Title: Infection Response protein (irg-4), Caenorhabditis elegans

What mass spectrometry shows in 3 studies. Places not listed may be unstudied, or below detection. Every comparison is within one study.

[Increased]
* whole L1 larvae of Caenorhabditis elegans (wild type N2) | UV-B (60 mJ/cm2, 6 h) vs mock treatment | 6.9× (n=5)
* whole L1 larvae of Caenorhabditis elegans lin-52(n771) mutants | UV-B (60 mJ/cm2, 6 h) vs mock treatment | 6.1× (n=5)
* whole adult C. elegans worms | day 5 vs day 1 of adulthood, wild type | 6.2× (n=4)
* young adult Caenorhabditis elegans worms | vhl-1(ok161) mutant vs wild type | 12× (n=3)

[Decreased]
* whole L1 larvae of Caenorhabditis elegans | lin-52(n771) mutant vs wild type, both UV-B irradiated (60 mJ/cm2, 6 h) | 1.9× (n=5)